GPR34 (Probable G-protein coupled receptor 34) in Homo sapiens

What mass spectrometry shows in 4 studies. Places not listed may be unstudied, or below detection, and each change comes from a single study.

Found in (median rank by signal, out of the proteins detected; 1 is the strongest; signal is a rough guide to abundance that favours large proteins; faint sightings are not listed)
- iPSC-derived microglia | rank 2900 of 5000 (2 studies, 1800 to 4000)
- microglia | rank 3500 of 7200 (1 study)
- iPSC-derived macrophages | rank 4900 of 9100 (1 study)